**Proteins in plasma extracellular vesicles from patients with active visceral leishmaniasis**

Visceral leishmaniasis is a systemic infection of the spleen, liver and bone marrow. Here it is caused by the protozoan Leishmania infantum. Plasma from untreated adult patients was pooled, and extracellular vesicles were isolated by size-exclusion chromatography followed by ultracentrifugation, then analysed by isobaric-tag mass spectrometry.

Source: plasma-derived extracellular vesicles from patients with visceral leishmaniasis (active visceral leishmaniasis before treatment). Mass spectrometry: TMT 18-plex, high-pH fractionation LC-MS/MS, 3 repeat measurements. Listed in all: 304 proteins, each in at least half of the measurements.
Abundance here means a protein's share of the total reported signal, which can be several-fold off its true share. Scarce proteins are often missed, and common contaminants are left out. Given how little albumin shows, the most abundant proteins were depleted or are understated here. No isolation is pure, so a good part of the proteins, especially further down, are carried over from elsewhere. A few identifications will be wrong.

Apolipoprotein B-100 (APOB): 22%; Albumin (ALB): 14%; Alpha-1-antitrypsin (SERPINA1): 6.5%; Apolipoprotein A-I (APOA1): 4.4%; Complement C3 (C3): 3.7%; Alpha-2-macroglobulin (A2M): 3.4%; Fibrinogen beta chain (FGB): 3.3%; Immunoglobulin heavy constant mu (IGHM): 2.8%; Fibrinogen gamma chain (FGG): 2.6%; Fibrinogen alpha chain (FGA): 2.5%; Complement C4-A (C4A): 1.4%; Ceruloplasmin (CP): 1.3%; Haptoglobin (HP): 1.3%; Hemoglobin subunit beta (HBB): 1.3%.
Immunoglobulin kappa constant (IGKC): 1.3%; von Willebrand factor (VWF): 1.2%; Serotransferrin (TF): 1.1%; Apolipoprotein E (APOE): 1.1%; Immunoglobulin heavy constant gamma 1 (IGHG1): 1%; Complement factor H (CFH): 1%; C4b-binding protein alpha chain (C4BPA): 0.98%; Complement factor B (CFB): 0.83%; Apolipoprotein A-IV (APOA4): 0.83%; Complement C5 (C5): 0.75%; Hemoglobin subunit alpha (HBA1): 0.7%; Serum amyloid A-2 protein (SAA2): 0.6%; Apolipoprotein L1 (APOL1): 0.57%; Beta-2-glycoprotein 1 (APOH): 0.56%.
Fibronectin (FN1): 0.55%; Immunoglobulin heavy constant alpha 1 (IGHA1): 0.47%; Serum paraoxonase/arylesterase 1 (PON1): 0.46%; CD5 antigen-like (CD5L): 0.38%; Inter-alpha-trypsin inhibitor heavy chain H2 (ITIH2): 0.36%; Alpha-1-antichymotrypsin (SERPINA3): 0.36%; Hemopexin (HPX): 0.35%; Inter-alpha-trypsin inhibitor heavy chain H4 (ITIH4): 0.34%; Immunoglobulin lambda-like polypeptide 5 (IGLL5/IGLC1): 0.32%; Clusterin (CLU): 0.29%; Actin, cytoplasmic 2 (ACTG1/ACTB): 0.28%; Complement component C6 (C6): 0.27%; Apolipoprotein C-I (APOC1): 0.27%; Plasminogen (PLG): 0.26%.
Immunoglobulin lambda constant 2 (IGLC2/IGLC3/IGLC6): 0.26%; Antithrombin-III (SERPINC1): 0.25%; Complement component C9 (C9): 0.24%; Vitamin D-binding protein (GC): 0.23%; Immunoglobulin heavy constant gamma 4 (IGHG4): 0.22%; Vitronectin (VTN): 0.21%; Apolipoprotein C-IV (APOC4): 0.19%; Vitamin K-dependent protein S (PROS1): 0.19%; Histidine-rich glycoprotein (HRG): 0.19%; Gelsolin (GSN): 0.19%; C4b-binding protein beta chain (C4BPB): 0.18%; Complement component C7 (C7): 0.18%; Kininogen-1 (KNG1): 0.18%; Serum amyloid A-4 protein (SAA4): 0.17%.
Plasma protease C1 inhibitor (SERPING1): 0.17%; Apolipoprotein A-II (APOA2): 0.16%; Apolipoprotein D (APOD): 0.16%; Apolipoprotein C-III (APOC3): 0.15%; Factor VII-activating protease (HABP2): 0.15%; Coagulation factor V (F5): 0.15%; Apolipoprotein(a) (LPA): 0.15%; Apolipoprotein C-II (APOC2): 0.15%; Cathelicidin antimicrobial peptide (CAMP): 0.14%; Complement C1r subcomponent (C1R): 0.14%; Immunoglobulin heavy constant gamma 3 (IGHG3): 0.13%; Ficolin-2 (FCN2): 0.13%; Inter-alpha-trypsin inhibitor heavy chain H3 (ITIH3): 0.13%; C-reactive protein (CRP): 0.12%.
Alpha-1-acid glycoprotein 1 (ORM1): 0.12%; Immunoglobulin heavy variable 4-34 (IGHV4-34): 0.11%; Alpha-2-HS-glycoprotein (AHSG): 0.11%; Immunoglobulin heavy variable 3-15 (IGHV3-15): 0.11%; Immunoglobulin heavy constant gamma 2 (IGHG2): 0.11%; Immunoglobulin heavy variable 3-30-5 (IGHV3-30-5/IGHV3-30): 0.11%; Serum amyloid P-component (APCS): 0.11%; Aminopeptidase N (ANPEP): 0.1%; IgGFc-binding protein (FCGBP): 0.099%; Lipopolysaccharide-binding protein (LBP): 0.099%; Histone H4 (H4C1): 0.095%; Transferrin receptor protein 1 (TFRC): 0.094%; Inter-alpha-trypsin inhibitor heavy chain H1 (ITIH1): 0.094%; Afamin (AFM): 0.093%.
Complement C1q subcomponent subunit B (C1QB): 0.088%; Alpha-2-antiplasmin (SERPINF2): 0.088%; Myosin-9 (MYH9): 0.086%; Filamin-A (FLNA): 0.086%; Prothrombin (F2): 0.084%; Talin-1 (TLN1): 0.079%; Phosphatidylinositol-glycan-specific phospholipase D (GPLD1): 0.079%; Heparin cofactor 2 (SERPIND1): 0.078%; Complement C4-B (C4B): 0.076%; Haptoglobin-related protein (HPR): 0.075%; Galectin-3-binding protein (LGALS3BP): 0.073%; Immunoglobulin kappa variable 4-1 (IGKV4-1): 0.072%; Tenascin (TNC): 0.071%; Sulfhydryl oxidase 1 (QSOX1): 0.07%.
Pregnancy zone protein (PZP): 0.068%; Tryptophan--tRNA ligase, cytoplasmic (WARS1): 0.068%; CST complex subunit STN1 (STN1): 0.067%; Polymeric immunoglobulin receptor (PIGR): 0.067%; Hemoglobin subunit delta (HBD): 0.066%; Apolipoprotein M (APOM): 0.065%; Protein Z-dependent protease inhibitor (SERPINA10): 0.065%; Immunoglobulin lambda variable 8-61 (IGLV8-61): 0.063%; Serum amyloid A-1 protein (SAA1): 0.062%; Complement factor I (CFI): 0.06%; Proteoglycan 4 (PRG4): 0.059%; Immunoglobulin kappa variable 3D-11 (IGKV3D-11/IGKV3-11): 0.059%; Thrombospondin-1 (THBS1): 0.057%; Phospholipid transfer protein (PLTP): 0.056%.
Desmoplakin (DSP): 0.053%; Prenylcysteine oxidase 1 (PCYOX1): 0.051%; Immunoglobulin heavy variable 3-7 (IGHV3-7/IGHV3-21/IGHV3-48/…): 0.047%; Immunoglobulin kappa variable 3-20 (IGKV3-20): 0.047%; Immunoglobulin lambda variable 1-51 (IGLV1-51): 0.047%; Immunoglobulin kappa variable 3D-15 (IGKV3D-15): 0.046%; Platelet-activating factor acetylhydrolase (PLA2G7): 0.045%; Ficolin-3 (FCN3): 0.045%; Angiotensinogen (AGT): 0.043%; Alpha-1B-glycoprotein (A1BG): 0.042%; Thyroxine-binding globulin (SERPINA7): 0.041%; Complement component C8 beta chain (C8B): 0.041%; Complement C1s subcomponent (C1S): 0.04%; Immunoglobulin lambda variable 3-25 (IGLV3-25): 0.037%.
Fermitin family homolog 3 (FERMT3): 0.035%; Coagulation factor XII (F12): 0.035%; Corticosteroid-binding globulin (SERPINA6): 0.034%; Immunoglobulin heavy variable 6-1 (IGHV6-1): 0.034%; Immunoglobulin heavy variable 1-69 (IGHV1-69/IGHV1-3/IGHV1-69D/…): 0.034%; Transthyretin (TTR): 0.033%; Complement component C8 alpha chain (C8A): 0.033%; Complement factor H-related protein 5 (CFHR5): 0.032%; Glyceraldehyde-3-phosphate dehydrogenase (GAPDH): 0.032%; Immunoglobulin heavy variable 3-72 (IGHV3-72): 0.032%; Immunoglobulin kappa variable 1-5 (IGKV1-5): 0.031%; Junction plakoglobin (JUP): 0.031%; Alpha-1-acid glycoprotein 2 (ORM2): 0.03%; Fructose-bisphosphate aldolase A (ALDOA): 0.03%.
Complement C2 (C2): 0.03%; Zinc-alpha-2-glycoprotein (AZGP1): 0.029%; Complement component C8 gamma chain (C8G): 0.029%; Integrin beta-3 (ITGB3): 0.029%; Ras-related C3 botulinum toxin substrate 1 (RAC1/RAC2): 0.029%; Complement C1q subcomponent subunit C (C1QC): 0.028%; Alpha-actinin-1 (ACTN1/ACTN4): 0.028%; Phosphatidylcholine-sterol acyltransferase (LCAT): 0.028%; Coagulation factor XIII A chain (F13A1): 0.028%; Plasma kallikrein (KLKB1): 0.028%; Complement factor H-related protein 3 (CFHR3): 0.027%; Immunoglobulin heavy constant alpha 2 (IGHA2): 0.027%; Multimerin-1 (MMRN1): 0.027%; Fibulin-1 (FBLN1): 0.027%.
N-acetylmuramoyl-L-alanine amidase (PGLYRP2): 0.027%; Integrin alpha-IIb (ITGA2B): 0.027%; Ras-related protein Rap-1b (RAP1B/RAP1BL/RAP1A): 0.026%; L-lactate dehydrogenase B chain (LDHB): 0.026%; Tubulin alpha-1B chain (TUBA1B/TUBA3D/TUBA3C/…): 0.026%; Leucine-rich alpha-2-glycoprotein (LRG1): 0.024%; Vinculin (VCL): 0.024%; Lumican (LUM): 0.023%; Immunoglobulin heavy variable 3-49 (IGHV3-49): 0.023%; Immunoglobulin lambda variable 3-9 (IGLV3-9): 0.022%; CD9 antigen (CD9): 0.022%; Cholesteryl ester transfer protein (CETP): 0.021%; Biotinidase (BTD): 0.021%; Beta-Ala-His dipeptidase (CNDP1): 0.021%.
Heat shock protein HSP 90-beta (HSP90AB1): 0.021%; 14-3-3 protein zeta/delta (YWHAZ): 0.02%; Plastin-2 (LCP1): 0.019%; Integrin beta-1 (ITGB1): 0.019%; Pyruvate kinase PKM (PKM): 0.018%; L-lactate dehydrogenase A chain (LDHA): 0.017%; Carboxypeptidase N subunit 2 (CPN2): 0.017%; Carboxypeptidase B2 (CPB2): 0.016%; Mannan-binding lectin serine protease 1 (MASP1): 0.015%; Profilin-1 (PFN1): 0.015%; Immunoglobulin heavy variable 3/OR16-12 (non-functional) (IGHV3OR16-12): 0.015%; Heat shock cognate 71 kDa protein (HSPA8): 0.015%; Annexin A1 (ANXA1): 0.015%; Insulin-like growth factor-binding protein complex acid labile subunit (IGFALS): 0.015%.
Stomatin (STOM): 0.015%; Moesin (MSN): 0.014%; Complement factor H-related protein 4 (CFHR4): 0.014%; Hepatocyte growth factor activator serine protease (HGFAC): 0.014%; Tubulin beta chain (TUBB/TUBB4B/TUBB4A/…): 0.014%; Immunoglobulin heavy variable 5-51 (IGHV5-51): 0.014%; Scaffold protein ILK (ILK): 0.014%; Selenoprotein P (SELENOP): 0.014%; Coagulation factor X (F10): 0.014%; Pigment epithelium-derived factor (SERPINF1): 0.014%; WD repeat-containing protein 1 (WDR1): 0.013%; Protein AMBP (AMBP): 0.013%; Cofilin-1 (CFL1/CFL2): 0.013%; Glutathione peroxidase 3 (GPX3): 0.012%.
Anthrax toxin receptor 2 (ANTXR2): 0.012%; UTP--glucose-1-phosphate uridylyltransferase (UGP2): 0.012%; Immunoglobulin heavy variable 2-26 (IGHV2-26/IGHV2-70D/IGHV2-70): 0.012%; Chloride intracellular channel protein 1 (CLIC1): 0.012%; Mannosyl-oligosaccharide 1,2-alpha-mannosidase IA (MAN1A1): 0.011%; Versican core protein (VCAN): 0.011%; Heat shock 70 kDa protein 1B (HSPA1B/HSPA1A/HSPA7/…): 0.011%; BPI fold-containing family B member 1 (BPIFB1): 0.011%; Complement C1r subcomponent-like protein (C1RL): 0.011%; Adipocyte plasma membrane-associated protein (APMAP): 0.011%; Glycogen phosphorylase, liver form (PYGL): 0.01%; Arginase-1 (ARG1): 0.01%; Guanine nucleotide-binding protein G(I)/G(S)/G(T) subunit beta-1 (GNB1/GNB4/GNB2): 0.01%; Dipeptidyl peptidase 4 (DPP4): 0.01%.
ADP-ribosylation factor 3 (ARF3/ARF1/ARF4): 0.01%; Phosphoglycerate kinase 1 (PGK1): 0.01%; Fibrinogen-like protein 1 (FGL1): 0.0098%; Complement factor H-related protein 1 (CFHR1): 0.0097%; Adenylyl cyclase-associated protein 1 (CAP1): 0.0097%; Soluble scavenger receptor cysteine-rich domain-containing protein SSC5D (SSC5D): 0.0094%; Polyunsaturated fatty acid lipoxygenase ALOX12 (ALOX12): 0.0093%; Apolipoprotein F (APOF): 0.009%; Peroxiredoxin-1 (PRDX1): 0.0089%; Histone H3.2 (H3C15/H3-4/H3C1/…): 0.0087%; Histone H2B type 1-O (H2BC17/H2BC3/H2BC21/…): 0.0087%; Apolipoprotein A-V (APOA5): 0.0086%; Ras-related protein Rab-6A (RAB6A/RAB6B/RAB39A): 0.0085%; EH domain-containing protein 1 (EHD1): 0.0084%.
Immunoglobulin heavy variable 3-9 (IGHV3-9/IGHV3-43D): 0.0083%; Integrin alpha-6 (ITGA6): 0.0082%; Gamma-glutamyl hydrolase (GGH): 0.0081%; Programmed cell death 6-interacting protein (PDCD6IP): 0.0078%; Heat shock protein beta-1 (HSPB1): 0.0076%; Olfactomedin-4 (OLFM4): 0.0075%; Protein HEG homolog 1 (HEG1): 0.0074%; Annexin A7 (ANXA7): 0.0071%; Endoplasmic reticulum chaperone BiP (HSPA5): 0.0071%; Immunoglobulin lambda variable 3-16 (IGLV3-16): 0.0071%; Actin-related protein 3 (ACTR3): 0.0069%; Tubulin beta-1 chain (TUBB1): 0.0067%; Retinol-binding protein 4 (RBP4): 0.0066%; Transaldolase (TALDO1): 0.0064%.
Immunoglobulin lambda variable 3-27 (IGLV3-27): 0.0064%; Alpha-enolase (ENO1): 0.0063%; Band 3 anion transport protein (SLC4A1): 0.006%; F-box only protein 50 (NCCRP1): 0.0059%; Immunoglobulin J chain (JCHAIN): 0.0058%; Lactotransferrin (LTF): 0.0057%; Guanine nucleotide-binding protein G(i) subunit alpha-2 (GNAI2/GNAI1/GNAO1/…): 0.0057%; LIM and senescent cell antigen-like-containing domain protein 1 (LIMS1): 0.0054%; Ubiquitin-ribosomal protein eL40 fusion protein (UBA52/RPS27A/UBB/…): 0.0054%; Metalloreductase STEAP3 (STEAP3): 0.0048%; Putative glutathione hydrolase 3 proenzyme (GGT3P/GGT2P/GGT1): 0.0047%; Annexin A2 (ANXA2/ANXA2P2): 0.0047%; Tubulin alpha-4A chain (TUBA4A): 0.0046%; Properdin (CFP): 0.0045%.
Neprilysin (MME): 0.0045%; Sex hormone-binding globulin (SHBG): 0.0041%; Pleckstrin (PLEK): 0.004%; Catalase (CAT): 0.004%; Mannose-binding protein C (MBL2): 0.0039%; Kallistatin (SERPINA4): 0.0039%; Collagen alpha-3(VI) chain (COL6A3): 0.0039%; Platelet glycoprotein 4 (CD36): 0.0039%; Platelet basic protein (PPBP): 0.0038%; Immunoglobulin heavy variable 3-20 (IGHV3-20): 0.0037%; Vascular cell adhesion protein 1 (VCAM1): 0.0036%; Four and a half LIM domains protein 1 (FHL1): 0.0035%; P-selectin (SELP): 0.0033%; Coronin-1C (CORO1C): 0.0031%.
Dopamine beta-hydroxylase (DBH): 0.0031%; Platelet glycoprotein Ib beta chain (GP1BB): 0.003%; Cytoplasmic FMR1-interacting protein 1 (CYFIP1/CYFIP2): 0.0029%; Elongation factor 1-alpha 1 (EEF1A1/EEF1A1P5/EEF1A2): 0.0028%; Proteasome subunit alpha type-1 (PSMA1): 0.0027%; Transitional endoplasmic reticulum ATPase (VCP): 0.0027%; Ras-related protein Rab-27B (RAB27B): 0.0027%; Protein disulfide-isomerase (P4HB): 0.0026%; 6-phosphogluconate dehydrogenase, decarboxylating (PGD): 0.0026%; Rho-associated protein kinase 2 (ROCK2): 0.0025%; Neutrophil gelatinase-associated lipocalin (LCN2): 0.0024%; Plakophilin-1 (PKP1): 0.0023%; Syntenin-1 (SDCBP): 0.0023%; Megakaryocyte and platelet inhibitory receptor G6b (MPIG6B): 0.0022%.
Ras-related protein Rab-1B (RAB1B/RAB1A): 0.0022%; Aldehyde dehydrogenase 1A1 (ALDH1A1): 0.0021%; 5'-nucleotidase (NT5E): 0.002%; Caveolae-associated protein 2 (CAVIN2): 0.0019%; Hemicentin-2 (HMCN2): 0.0019%; cGMP-specific 3',5'-cyclic phosphodiesterase (PDE5A): 0.0019%; EH domain-containing protein 3 (EHD3): 0.0019%; Actin-related protein 2/3 complex subunit 2 (ARPC2): 0.0019%; Alkaline phosphatase, tissue-nonspecific isozyme (ALPL): 0.0018%; Gamma-glutamylcyclotransferase (GGCT): 0.0017%; HLA class I histocompatibility antigen, B alpha chain (HLA-B/HLA-G/HLA-E/…): 0.0017%; Collectin-11 (COLEC11): 0.0017%; Triosephosphate isomerase (TPI1): 0.0016%; Rho-associated protein kinase 1 (ROCK1): 0.0016%.
Flotillin-2 (FLOT2): 0.0016%; Extracellular matrix protein 1 (ECM1): 0.0016%; Solute carrier family 2, facilitated glucose transporter member 3 (SLC2A3/SLC2A14): 0.0015%; 14-3-3 protein epsilon (YWHAE): 0.0013%; Annexin A3 (ANXA3): 0.0012%; Macrophage receptor MARCO (MARCO): 0.0011%; Coronin-1A (CORO1A): 0.001%; Lysosomal protective protein (CTSA): 0.00092%; Attractin (ATRN): 0.00073%; Annexin A11 (ANXA11): 0.00024%, found in 2 of 3.

Apolipoprotein B-100, albumin, alpha-1-antitrypsin, complement, fibrinogen and immunoglobulins top the list. The values are each protein's share of the total signal in one pool of patients' plasma, measured in technical replicates. Lipoproteins and abundant plasma proteins co-isolate with vesicles by size-exclusion chromatography, so this is an enriched but not pure vesicle fraction. Classic vesicle markers such as CD9 and syntenin-1 are present but rank far lower, and acute-phase proteins including serum amyloid A-2 and C-reactive protein are detected.